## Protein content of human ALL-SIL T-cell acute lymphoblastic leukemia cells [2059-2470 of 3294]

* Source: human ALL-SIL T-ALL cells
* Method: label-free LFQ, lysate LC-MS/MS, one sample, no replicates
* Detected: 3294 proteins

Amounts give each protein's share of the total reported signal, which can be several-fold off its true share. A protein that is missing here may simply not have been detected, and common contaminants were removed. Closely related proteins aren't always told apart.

* Protein BRICK1 (BRK1)	27 ppm
* GDP-fucose protein O-fucosyltransferase 1 (POFUT1)	27 ppm
* NADH dehydrogenase [ubiquinone] 1 alpha subcomplex subunit 10, mitochondrial (NDUFA10)	27 ppm
* Inhibitor of nuclear factor kappa-B kinase subunit beta (IKBKB)	27 ppm
* Beta-centractin (ACTR1B)	27 ppm
* DNA replication complex GINS protein PSF1 (GINS1)	27 ppm
* Ubiquitin carboxyl-terminal hydrolase 24 (USP24)	27 ppm
* Glia maturation factor beta (GMFB)	27 ppm
* OCIA domain-containing protein 1 (OCIAD1)	27 ppm
* Protein SSXT (SS18)	27 ppm
* Ras-related protein Rab-35 (RAB35)	27 ppm
* Retinol dehydrogenase 10 (RDH10)	27 ppm
* Guanylate-binding protein 1 (GBP1/GBP2)	27 ppm
* AP-3 complex subunit delta-1 (AP3D1)	27 ppm
* Oxysterol-binding protein-related protein 11 (OSBPL11)	27 ppm
* Neurogenic locus notch homolog protein 1 (NOTCH1)	27 ppm
* Transportin-2 (TNPO2)	27 ppm
* V-type proton ATPase subunit H (ATP6V1H)	26 ppm
* Prolyl 4-hydroxylase subunit alpha-1 (P4HA1)	26 ppm
* Sorting nexin-12 (SNX12)	26 ppm
* Integrator complex subunit 9 (INTS9)	26 ppm
* Clustered mitochondria protein homolog (CLUH/PCDHAC2)	26 ppm
* Cullin-3 (CUL3)	26 ppm
* Dynein axonemal assembly factor 5 (DNAAF5)	26 ppm
* Bifunctional methylenetetrahydrofolate dehydrogenase/cyclohydrolase, mitochondrial (MTHFD2)	26 ppm
* Striatin (STRN)	26 ppm
* m7GpppX diphosphatase (DCPS)	26 ppm
* Pyrroline-5-carboxylate reductase 2 (PYCR2)	26 ppm
* Arginine/serine-rich coiled-coil protein 2 (RSRC2)	26 ppm
* tRNA (34-2'-O)-methyltransferase regulator WDR6 (WDR6)	26 ppm
* Coiled-coil domain-containing protein 25 (CCDC25)	26 ppm
* Beta-hexosaminidase subunit beta (HEXB)	26 ppm
* Enoyl-CoA delta isomerase 2 (ECI2)	26 ppm
* TRAF3-interacting JNK-activating modulator (TRAF3IP3)	26 ppm
* HEAT repeat-containing protein 3 (HEATR3)	26 ppm
* Translation initiation factor eIF2B subunit delta (EIF2B4)	26 ppm
* ADP-ribosylation factor GTPase-activating protein 2 (ARFGAP2)	26 ppm
* E3 UFM1-protein ligase 1 (UFL1)	26 ppm
* DNA polymerase delta subunit 3 (POLD3)	26 ppm
* Proteasome subunit beta type-5 (PSMB5)	26 ppm
* Gasdermin-D (GSDMD)	26 ppm
* Electrogenic aspartate/glutamate antiporter SLC25A12, mitochondrial (SLC25A12)	26 ppm
* Periphilin-1 (PPHLN1)	26 ppm
* PIH1 domain-containing protein 1 (PIH1D1)	26 ppm
* Deoxyhypusine hydroxylase (DOHH)	26 ppm
* Protein argonaute-2 (AGO2)	26 ppm
* Transcription factor Sp1 (SP1)	26 ppm
* N-acetyl-D-glucosamine kinase (NAGK)	26 ppm
* Chronophin (PDXP)	26 ppm
* Galectin-9 (LGALS9/LGALS9B/LGALS9C)	26 ppm
* Mannose-6-phosphate isomerase (MPI)	25 ppm
* Retinoblastoma-binding protein 5 (RBBP5)	25 ppm
* MAP kinase-activated protein kinase 3 (MAPKAPK3/TSSK3/PRKY/…)	25 ppm
* DNA-directed RNA polymerase II subunit RPB9 (POLR2I)	25 ppm
* Mothers against decapentaplegic homolog 4 (SMAD4/SREBF2)	25 ppm
* WD repeat-containing protein 70 (WDR70)	25 ppm
* RANBP2-like and GRIP domain-containing protein 1 (RGPD1/RGPD2)	25 ppm
* Kinesin-like protein KIF22 (KIF22)	25 ppm
* Secretory carrier-associated membrane protein 1 (SCAMP1)	25 ppm
* Protein-tyrosine kinase 2-beta (PTK2B)	25 ppm
* Proteasomal ATPase-associated factor 1 (PAAF1)	25 ppm
* Angio-associated migratory cell protein (AAMP)	25 ppm
* GTP:AMP phosphotransferase AK3, mitochondrial (AK3)	25 ppm
* Acylphosphatase-1 (ACYP1)	25 ppm
* Cytosolic iron-sulfur assembly component 2B (CIAO2B)	25 ppm
* D-beta-hydroxybutyrate dehydrogenase, mitochondrial (BDH1)	25 ppm
* Activating signal cointegrator 1 complex subunit 3 (ASCC3)	25 ppm
* Transcription elongation factor SPT4 (SUPT4H1)	25 ppm
* Kanadaptin (SLC4A1AP)	25 ppm
* SRSF protein kinase 2 (SRPK2)	25 ppm
* FMR1-interacting protein NUFIP2 (NUFIP2)	25 ppm
* Serine/threonine-protein phosphatase 4 regulatory subunit 3A (PPP4R3A)	25 ppm
* Hydroxyacylglutathione hydrolase, mitochondrial (HAGH)	25 ppm
* RNA polymerase II-associated factor 1 homolog (PAF1)	25 ppm
* Formin-like protein 1 (FMNL1/FMNL2)	25 ppm
* Cytotoxic granule associated RNA binding protein TIA1 (TIA1)	25 ppm
* DDB1- and CUL4-associated factor 7 (DCAF7)	25 ppm
* RNA helicase aquarius (AQR)	25 ppm
* Clathrin light chain B (CLTB)	25 ppm
* ATP-dependent clpX-like chaperone, mitochondrial (CLPX)	25 ppm
* NADH dehydrogenase [ubiquinone] flavoprotein 1, mitochondrial (NDUFV1)	24 ppm
* WD repeat-containing protein 75 (WDR75)	24 ppm
* Sterol-4-alpha-carboxylate 3-dehydrogenase, decarboxylating (NSDHL)	24 ppm
* T-cell receptor-associated transmembrane adapter 1 (TRAT1)	24 ppm
* Exosome complex component CSL4 (EXOSC1)	24 ppm
* DNA primase small subunit (PRIM1)	24 ppm
* DNA primase large subunit (PRIM2)	24 ppm
* Phosphatidylinositol 3,4,5-trisphosphate 3-phosphatase and dual-specificity protein phosphatase PTEN (PTEN)	24 ppm
* NudC domain-containing protein 2 (NUDCD2)	24 ppm
* TGF-beta-activated kinase 1 and MAP3K7-binding protein 1 (TAB1)	24 ppm
* NADH dehydrogenase [ubiquinone] 1 alpha subcomplex subunit 6 (NDUFA6)	24 ppm
* Peptidyl-prolyl cis-trans isomerase NIMA-interacting 4 (PIN4)	24 ppm
* Isopentenyl-diphosphate Delta-isomerase 1 (IDI1/IDI2)	24 ppm
* Outer mitochondrial transmembrane helix translocase (ATAD1)	24 ppm
* MORF4 family-associated protein 1 (MRFAP1)	24 ppm
* NADH dehydrogenase [ubiquinone] iron-sulfur protein 8, mitochondrial (NDUFS8)	24 ppm
* Mitochondrial import inner membrane translocase subunit Tim10 (TIMM10)	24 ppm
* Probable ATP-dependent RNA helicase DDX60 (DDX60)	24 ppm
* [Pyruvate dehydrogenase [acetyl-transferring]]-phosphatase 1, mitochondrial (PDP1)	24 ppm
* Methyl-CpG-binding domain protein 3 (MBD3)	24 ppm
* Isochorismatase domain-containing protein 2 (ISOC2)	24 ppm
* Arfaptin-1 (ARFIP1)	24 ppm
* Dynactin subunit 3 (DCTN3)	24 ppm
* CLIP-associating protein 1 (CLASP1)	24 ppm
* Parafibromin (CDC73)	24 ppm
* Zinc finger protein ZPR1 (ZPR1)	24 ppm
* Complex III assembly factor LYRM7 (LYRM7)	24 ppm
* Set1/Ash2 histone methyltransferase complex subunit ASH2 (ASH2L)	24 ppm
* RAS protein activator like-3 (RASAL3/DAB2IP/RASAL2)	24 ppm
* A-kinase anchor protein 8 (AKAP8)	24 ppm
* Glycogen phosphorylase, liver form (PYGL)	24 ppm
* Replication factor C subunit 1 (RFC1)	24 ppm
* Ankyrin repeat and KH domain-containing protein 1 (ANKHD1)	24 ppm
* Cyclin-dependent kinase 4 inhibitor C (CDKN2C)	24 ppm
* Coiled-coil domain-containing protein 97 (CCDC97)	24 ppm
* Large ribosomal subunit protein mL45 (MRPL45)	24 ppm
* DNA replication complex GINS protein PSF3 (GINS3)	24 ppm
* Large ribosomal subunit protein mL39 (MRPL39)	24 ppm
* Small ribosomal subunit protein uS17m (MRPS17)	24 ppm
* Protein FRG1 (FRG1)	23 ppm
* Protein kinase C theta type (PRKCQ)	23 ppm
* Choline-phosphate cytidylyltransferase A (PCYT1A/PCYT1B)	23 ppm
* Vacuolar protein-sorting-associated protein 36 (VPS36)	23 ppm
* U3 small nucleolar RNA-associated protein 18 homolog (UTP18)	23 ppm
* GRB10-interacting GYF protein 2 (GIGYF2)	23 ppm
* Charged multivesicular body protein 5 (CHMP5)	23 ppm
* Metal-response element-binding transcription factor 2 (MTF2)	23 ppm
* Heat shock factor-binding protein 1 (HSBP1)	23 ppm
* Uroporphyrinogen decarboxylase (UROD)	23 ppm
* Rab3 GTPase-activating protein catalytic subunit (RAB3GAP1)	23 ppm
* Putative RNA-binding protein Luc7-like 1 (LUC7L)	23 ppm
* Proteasome maturation protein (POMP)	23 ppm
* Protein HGH1 homolog (HGH1)	23 ppm
* WD repeat-containing protein 74 (WDR74)	23 ppm
* Thioredoxin-related transmembrane protein 2 (TMX2)	23 ppm
* Leukocyte-associated immunoglobulin-like receptor 1 (LAIR1/LAIR2)	23 ppm
* EKC/KEOPS complex subunit TP53RK (TP53RK)	23 ppm
* Tripeptidyl-peptidase 1 (TPP1)	23 ppm
* Vacuolar protein sorting-associated protein 28 homolog (VPS28)	23 ppm
* PHD finger protein 14 (PHF14)	23 ppm
* Interferon regulatory factor 2-binding protein 1 (IRF2BP1)	23 ppm
* RUN and FYVE domain-containing protein 1 (RUFY1/RUFY2)	23 ppm
* COP9 signalosome complex subunit 7b (COPS7B)	23 ppm
* DNA polymerase alpha subunit B (POLA2)	23 ppm
* Mitochondrial fission factor (MFF)	23 ppm
* Phosducin-like protein 3 (PDCL3)	23 ppm
* Protein FAM50A (FAM50A/FAM50B)	23 ppm
* Emerin (EMD)	23 ppm
* Arf-GAP domain and FG repeat-containing protein 1 (AGFG1)	22 ppm
* pre-mRNA 3' end processing protein WDR33 (WDR33)	22 ppm
* MOB-like protein phocein (MOB4)	22 ppm
* Small ribosomal subunit protein mS34 (MRPS34)	22 ppm
* G-patch domain and KOW motifs-containing protein (GPKOW)	22 ppm
* NADH dehydrogenase [ubiquinone] 1 alpha subcomplex subunit 9, mitochondrial (NDUFA9)	22 ppm
* Biorientation of chromosomes in cell division protein 1-like 1 (BOD1L1/BOD1)	22 ppm
* Thioredoxin domain-containing protein 9 (TXNDC9)	22 ppm
* Cysteine protease ATG4B (ATG4B)	22 ppm
* A-kinase anchor protein 8-like (AKAP8L)	22 ppm
* Ras-related protein Ral-B (RALB)	22 ppm
* T cell receptor gamma constant 2 (TRGC2/TRGC1)	22 ppm
* CLIP-associating protein 2 (CLASP2)	22 ppm
* Serine/threonine-protein phosphatase 6 regulatory ankyrin repeat subunit B (ANKRD44)	22 ppm
* Src kinase-associated phosphoprotein 2 (SKAP2)	22 ppm
* Polyhomeotic-like protein 2 (PHC2)	22 ppm
* Small ribosomal subunit protein eS4, Y isoform 1 (RPS4Y1)	22 ppm
* Armadillo repeat-containing protein 1 (ARMC1)	22 ppm
* Mitochondrial antiviral-signaling protein (MAVS)	22 ppm
* Protein Hook homolog 3 (HOOK3)	22 ppm
* High affinity cationic amino acid transporter 1 (SLC7A1/SLC7A2)	22 ppm
* Transcription initiation factor IIB (GTF2B)	22 ppm
* Histone-lysine N-methyltransferase SETD7 (SETD7)	22 ppm
* Metaxin-1 (MTX1)	22 ppm
* PDZ and LIM domain protein 2 (PDLIM2)	22 ppm
* Centromere protein V (CENPV)	22 ppm
* Nonsense-mediated mRNA decay factor SMG9 (SMG9)	22 ppm
* Protein IWS1 homolog (IWS1)	22 ppm
* Importin subunit alpha-7 (KPNA6)	22 ppm
* Rab-like protein 6 (RABL6)	22 ppm
* Cytochrome c oxidase assembly factor 6 homolog (COA6)	22 ppm
* NADH dehydrogenase [ubiquinone] flavoprotein 3, mitochondrial (NDUFV3)	22 ppm
* Nuclear receptor 2C2-associated protein (NR2C2AP)	22 ppm
* Ribosomal biogenesis protein LAS1L (LAS1L)	22 ppm
* Cytochrome b-c1 complex subunit 9 (UQCR10)	22 ppm
* Runt-related transcription factor 1 (RUNX1)	22 ppm
* Armadillo repeat-containing protein 6 (ARMC6)	22 ppm
* Diacylglycerol kinase zeta (DGKZ/DGKI)	21 ppm
* Protein MAK16 homolog (MAK16)	21 ppm
* DnaJ homolog subfamily C member 11 (DNAJC11)	21 ppm
* Uncharacterized protein FLJ45252 (Q6ZSR9)	21 ppm
* Mortality factor 4-like protein 1 (MORF4L1)	21 ppm
* Serine palmitoyltransferase 1 (SPTLC1)	21 ppm
* Gem-associated protein 4 (GEMIN4)	21 ppm
* CCR4-NOT transcription complex subunit 2 (CNOT2)	21 ppm
* EKC/KEOPS complex subunit GON7 (GON7)	21 ppm
* Aladin (AAAS)	21 ppm
* Rho GTPase-activating protein 30 (ARHGAP30/ARHGAP32/ARHGAP31)	21 ppm
* Metaxin-2 (MTX2)	21 ppm
* TBC1 domain family member 15 (TBC1D15)	21 ppm
* Protein ZNRD2 (ZNRD2)	21 ppm
* ADP-ribosylation factor GTPase-activating protein 1 (ARFGAP1)	21 ppm
* Selenocysteine-specific elongation factor (EEFSEC)	21 ppm
* Tetratricopeptide repeat protein 9C (TTC9C)	21 ppm
* Nuclear receptor-binding protein (NRBP1)	21 ppm
* Serine/threonine-protein kinase D2 (PRKD2/PRKD1/CDKL1/…)	21 ppm
* Glycine cleavage system H protein, mitochondrial (GCSH)	21 ppm
* Transformation/transcription domain-associated protein (TRRAP)	21 ppm
* Poly(A)-specific ribonuclease PARN (PARN)	21 ppm
* Tricarboxylate transport protein, mitochondrial (SLC25A1)	21 ppm
* Putative divalent cation/proton antiporter TMEM165 (TMEM165)	21 ppm
* Myc-associated zinc finger protein (MAZ)	21 ppm
* Serine/threonine-protein phosphatase 2A 56 kDa regulatory subunit epsilon isoform (PPP2R5E/PPP2R5B)	21 ppm
* Receptor-interacting serine/threonine-protein kinase 1 (RIPK1)	21 ppm
* Golgin subfamily A member 4 (GOLGA4)	21 ppm
* DCN1-like protein 1 (DCUN1D1)	21 ppm
* Thioredoxin, mitochondrial (TXN2)	21 ppm
* Protein CLEC16A (CLEC16A)	21 ppm
* Ribosomal RNA small subunit methyltransferase NEP1 (EMG1)	21 ppm
* Lysosomal acid lipase/cholesteryl ester hydrolase (LIPA)	21 ppm
* Golgi-associated plant pathogenesis-related protein 1 (GLIPR2)	21 ppm
* EKC/KEOPS complex subunit TPRKB (TPRKB)	21 ppm
* Echinoderm microtubule-associated protein-like 4 (EML4)	21 ppm
* Sorting nexin-2 (SNX2)	21 ppm
* TP53-binding protein 1 (TP53BP1)	21 ppm
* Proteasome subunit beta type-10 (PSMB10)	20 ppm
* Protein transport protein Sec61 subunit beta (SEC61B)	20 ppm
* Friend leukemia integration 1 transcription factor (FLI1)	20 ppm
* CTD small phosphatase-like protein 2 (CTDSPL2)	20 ppm
* N-terminal kinase-like protein (SCYL1)	20 ppm
* Mitotic checkpoint serine/threonine-protein kinase BUB1 (BUB1)	20 ppm
* Pseudouridylate synthase 1 homolog (PUS1)	20 ppm
* Nuclear transcription factor Y subunit gamma (NFYC)	20 ppm
* Exosome complex component RRP45 (EXOSC9)	20 ppm
* Fanconi anemia group D2 protein (FANCD2)	20 ppm
* Progranulin (GRN)	20 ppm
* Deubiquitinating protein VCPIP1 (VCPIP1)	20 ppm
* Probable ATP-dependent RNA helicase DDX27 (DDX27)	20 ppm
* Elongation factor-like GTPase 1 (EFL1)	20 ppm
* Glucose 1,6-bisphosphate synthase (PGM2L1)	20 ppm
* Protein farnesyltransferase subunit beta (FNTB)	20 ppm
* Selenide, water dikinase 2 (SEPHS2)	20 ppm
* Biogenesis of lysosome-related organelles complex 1 subunit 2 (BLOC1S2)	20 ppm
* Proteasome assembly chaperone 3 (PSMG3)	20 ppm
* Translation initiation factor eIF2B subunit beta (EIF2B2)	20 ppm
* Kelch-like ECH-associated protein 1 (KEAP1)	20 ppm
* Phosphomevalonate kinase (PMVK)	20 ppm
* E3 ubiquitin-protein ligase TRIP12 (TRIP12)	20 ppm
* Histone deacetylase 4 (HDAC4/HDAC5)	20 ppm
* Phosphoinositide 3-kinase regulatory subunit 4 (PIK3R4)	20 ppm
* Caspase-7 (CASP7)	20 ppm
* Kinesin light chain 2 (KLC2)	20 ppm
* Nucleolar protein 6 (NOL6)	20 ppm
* Methylcrotonoyl-CoA carboxylase subunit alpha, mitochondrial (MCCC1)	20 ppm
* Regulator of nonsense transcripts 2 (UPF2)	20 ppm
* TNF receptor-associated factor 2 (TRAF2)	20 ppm
* Biliverdin reductase A (BLVRA)	20 ppm
* Cyclin-K (CCNK)	19 ppm
* Deoxyribonuclease-2-alpha (DNASE2)	19 ppm
* Mitogen-activated protein kinase 3 (MAPK3/MAPK4/MAPK6)	19 ppm
* Protein Hikeshi (HIKESHI)	19 ppm
* HIRA-interacting protein 3 (HIRIP3)	19 ppm
* ER membrane protein complex subunit 1 (EMC1)	19 ppm
* Calmegin (CLGN)	19 ppm
* Craniofacial development protein 1 (CFDP1)	19 ppm
* Zinc finger MYM-type protein 4 (ZMYM4)	19 ppm
* Microtubule-associated protein 1S (MAP1S)	19 ppm
* WD repeat-containing protein 3 (WDR3)	19 ppm
* Cathepsin S (CTSS)	19 ppm
* DNA-directed RNA polymerases I, II, and III subunit RPABC4 (POLR2K)	19 ppm
* Large ribosomal subunit protein mL49 (MRPL49)	19 ppm
* Kinetochore protein Spc25 (SPC25)	19 ppm
* Ras suppressor protein 1 (RSU1)	19 ppm
* Proteasome assembly chaperone 4 (PSMG4)	19 ppm
* Superkiller complex protein 2 (SKIC2)	19 ppm
* E3 ubiquitin-protein ligase RNF113A (RNF113A/RNF113B)	19 ppm
* Large ribosomal subunit protein uL1m (MRPL1)	19 ppm
* Rho GTPase-activating protein 15 (ARHGAP15)	19 ppm
* Small ribosomal subunit protein mS35 (MRPS35)	19 ppm
* 3'-5' exoribonuclease 1 (ERI1)	19 ppm
* ARF GTPase-activating protein GIT2 (GIT2)	19 ppm
* Mannosyl-oligosaccharide glucosidase (MOGS)	19 ppm
* Peroxisomal biogenesis factor 19 (PEX19)	19 ppm
* Mitochondrial Rho GTPase 2 (RHOT2)	19 ppm
* Integrator complex subunit 14 (INTS14)	19 ppm
* Ubiquitin-like modifier-activating enzyme 7 (UBA7)	19 ppm
* Alpha-ketoglutarate dehydrogenase component 4 (KGD4)	19 ppm
* DNA-directed RNA polymerase I subunit RPA43 (POLR1F)	19 ppm
* GRIP1-associated protein 1 (GRIPAP1)	19 ppm
* Pyridoxal kinase (PDXK)	19 ppm
* DNA-binding protein REPIN1 (REPIN1)	19 ppm
* Leucine--tRNA ligase, mitochondrial (LARS2)	19 ppm
* Pre-mRNA-splicing factor SYF1 (XAB2)	19 ppm
* Serine/threonine-protein phosphatase 6 regulatory ankyrin repeat subunit A (ANKRD28)	19 ppm
* Spindlin-1 (SPIN1/SPIN3)	19 ppm
* Protein Niban 1 (NIBAN1)	19 ppm
* Pre-mRNA-splicing factor ATP-dependent RNA helicase DHX16 (DHX16)	19 ppm
* 7SK snRNA methylphosphate capping enzyme (MEPCE)	19 ppm
* CCR4-NOT transcription complex subunit 7 (CNOT7)	19 ppm
* NADH dehydrogenase [ubiquinone] 1 beta subcomplex subunit 4 (NDUFB4)	19 ppm
* Cyclic AMP-responsive element-binding protein 1 (CREB1/CREM)	19 ppm
* 5'-deoxynucleotidase HDDC2 (HDDC2)	19 ppm
* Transmembrane protein 43 (TMEM43)	19 ppm
* Lysine-specific demethylase 9 (RSBN1)	19 ppm
* Ubiquitin domain-containing protein UBFD1 (UBFD1)	19 ppm
* CD99 antigen (CD99)	19 ppm
* Polynucleotide 5'-hydroxyl-kinase NOL9 (NOL9)	19 ppm
* Deaminated glutathione amidase (NIT1)	19 ppm
* GTPase IMAP family member 7 (GIMAP7)	19 ppm
* Alanine--tRNA ligase, mitochondrial (AARS2)	19 ppm
* ATP synthase F(0) complex subunit 8 (MT-ATP8)	19 ppm
* Protein cholesin (CHLSN)	19 ppm
* E3 ubiquitin-protein ligase TRIM65 (TRIM65)	19 ppm
* Spliceosome-associated protein CWC15 homolog (CWC15)	19 ppm
* Gamma-tubulin complex component 3 (TUBGCP3)	19 ppm
* Elongator complex protein 2 (ELP2)	18 ppm
* Bromodomain adjacent to zinc finger domain protein 1A (BAZ1A)	18 ppm
* KRR1 small subunit processome component homolog (KRR1)	18 ppm
* L-selectin (SELL)	18 ppm
* Histone acetyltransferase KAT7 (KAT7)	18 ppm
* Glomulin (GLMN)	18 ppm
* WW domain-containing adapter protein with coiled-coil (WAC)	18 ppm
* DENN domain-containing protein 10 (DENND10/DENND10P1)	18 ppm
* Vacuolar-sorting protein SNF8 (SNF8)	18 ppm
* Abasic site processing protein HMCES (HMCES)	18 ppm
* LIM domain-binding protein 1 (LDB1/LDB2)	18 ppm
* Glutathione peroxidase 7 (GPX7)	18 ppm
* Neurolysin, mitochondrial (NLN)	18 ppm
* Mitochondrial carrier homolog 1 (MTCH1)	18 ppm
* DnaJ homolog subfamily C member 3 (DNAJC3)	18 ppm
* Immunity-related GTPase family Q protein (IRGQ)	18 ppm
* WD repeat-containing protein 76 (WDR76)	18 ppm
* Mitochondrial intermembrane space import and assembly protein 40 (CHCHD4)	18 ppm
* HEAT repeat-containing protein 1 (HEATR1)	18 ppm
* RNA 3'-terminal phosphate cyclase (RTCA)	18 ppm
* Protein NEDD1 (NEDD1)	18 ppm
* ADP-ribose glycohydrolase OARD1 (OARD1)	18 ppm
* Citron Rho-interacting kinase (CIT)	18 ppm
* Gem-associated protein 5 (GEMIN5)	18 ppm
* Myelin expression factor 2 (MYEF2)	18 ppm
* ATP-dependent RNA helicase DDX24 (DDX24)	18 ppm
* 2'-5'-oligoadenylate synthase 3 (OAS3)	18 ppm
* Protein Mis18-alpha (MIS18A)	18 ppm
* Peptidyl-tRNA hydrolase 2, mitochondrial (PTRH2)	18 ppm
* Ketosamine-3-kinase (FN3KRP)	18 ppm
* Centrosomal protein of 170 kDa (CEP170/CEP170P1)	18 ppm
* Arf-GAP with coiled-coil, ANK repeat and PH domain-containing protein 2 (ACAP2)	18 ppm
* Protein PRRC1 (PRRC1)	18 ppm
* Phosphatidylserine synthase 1 (PTDSS1)	18 ppm
* General transcription factor 3C polypeptide 5 (GTF3C5)	18 ppm
* DDRGK domain-containing protein 1 (DDRGK1)	18 ppm
* Oxaloacetate tautomerase FAHD2A, mitochondrial (FAHD2A)	18 ppm
* THO complex subunit 5 (THOC5)	18 ppm
* Pyruvate dehydrogenase phosphatase regulatory subunit, mitochondrial (PDPR)	18 ppm
* Diphosphoinositol polyphosphate phosphohydrolase 2 (NUDT4)	18 ppm
* STAM-binding protein (STAMBP)	18 ppm
* Histone PARylation factor 1 (HPF1)	18 ppm
* Guanine nucleotide-binding protein G(q) subunit alpha (GNAQ)	18 ppm
* Glutathione S-transferase Mu 2 (GSTM2/GSTM4)	18 ppm
* Frataxin, mitochondrial (FXN)	17 ppm
* Mediator of RNA polymerase II transcription subunit 15 (MED15)	17 ppm
* COMM domain-containing protein 8 (COMMD8)	17 ppm
* 3-hydroxyisobutyryl-CoA hydrolase, mitochondrial (HIBCH)	17 ppm
* Cell division cycle protein 20 homolog (CDC20)	17 ppm
* Protein LSM14 homolog B (LSM14B)	17 ppm
* SUZ RNA-binding domain-containing (SZRD1)	17 ppm
* Coiled-coil domain-containing protein 6 (CCDC6)	17 ppm
* Nibrin (NBN)	17 ppm
* ATPase WRNIP1 (WRNIP1)	17 ppm
* Cullin-4B (CUL4B)	17 ppm
* Mitotic checkpoint serine/threonine-protein kinase BUB1 beta (BUB1B)	17 ppm
* BAR/IMD domain-containing adapter protein 2 (BAIAP2)	17 ppm
* Mitotic spindle assembly checkpoint protein MAD1 (MAD1L1)	17 ppm
* Mothers against decapentaplegic homolog 3 (SMAD3)	17 ppm
* Schlafen family member 11 (SLFN11)	17 ppm
* Acyl-coenzyme A diphosphatase NUDT19 (NUDT19)	17 ppm
* Prolyl 3-hydroxylase OGFOD1 (OGFOD1)	17 ppm
* AP-2 complex subunit sigma (AP2S1)	17 ppm
* Y-box-binding protein 3 (YBX3)	17 ppm
* Myeloid differentiation primary response protein MyD88 (MYD88)	17 ppm
* Kinetochore-associated protein 1 (KNTC1)	17 ppm
* ADP-ribosylation factor-like protein 8B (ARL8B)	17 ppm
* Telomere length regulation protein TEL2 homolog (TELO2)	17 ppm
* Crooked neck-like protein 1 (CRNKL1)	17 ppm
* Flotillin-1 (FLOT1)	17 ppm
* Large ribosomal subunit protein uL3m (MRPL3)	17 ppm
* Peptidyl-prolyl cis-trans isomerase E (PPIE)	17 ppm
* Large ribosomal subunit protein uL11m (MRPL11)	17 ppm
* Large ribosomal subunit protein uL13m (MRPL13)	17 ppm
* Sorting nexin-27 (SNX27)	17 ppm
* Golgi-specific brefeldin A-resistance guanine nucleotide exchange factor 1 (GBF1)	17 ppm
* Protein RER1 (RER1)	17 ppm
* Ribosome quality control complex subunit TCF25 (TCF25)	17 ppm
* Coiled-coil domain-containing protein 86 (CCDC86)	17 ppm
* G patch domain-containing protein 8 (GPATCH8/ZNF804A/ZNF804B)	17 ppm
* Rabankyrin-5 (ANKFY1)	17 ppm
* ATP-binding cassette sub-family F member 3 (ABCF3)	17 ppm
* Protein CIP2A (CIP2A)	17 ppm
* RanBP2-like and GRIP domain-containing protein 3 (RGPD3/RGPD4)	17 ppm
* Adhesion G protein-coupled receptor E5 (ADGRE5/ADGRE2)	17 ppm
* Rab11 family-interacting protein 1 (RAB11FIP1)	17 ppm
* Protein zwilch homolog (ZWILCH)	17 ppm
* Mediator of RNA polymerase II transcription subunit 20 (MED20)	17 ppm
* NADH dehydrogenase [ubiquinone] 1 beta subcomplex subunit 1 (NDUFB1)	17 ppm
* Transcriptional regulator ATRX (ATRX)	17 ppm
* Pyridoxal-dependent decarboxylase domain-containing protein 1 (PDXDC1/PDXDC2P)	16 ppm
* GDH/6PGL endoplasmic bifunctional protein (H6PD)	16 ppm
* Nuclear receptor corepressor 1 (NCOR1)	16 ppm
* Microtubule-actin cross-linking factor 1, isoforms 1/2/3/4/5 (MACF1)	16 ppm
* Serine hydrolase RBBP9 (RBBP9)	16 ppm
* Intermembrane lipid transfer protein VPS13C (VPS13C)	16 ppm
* Gamma-aminobutyric acid receptor-associated protein-like 2 (GABARAPL2/GABARAPL1)	16 ppm
* Mannose-1-phosphate guanylyltransferase catalytic subunit beta (GMPPB)	16 ppm
* Nuclear respiratory factor 1 (NRF1)	16 ppm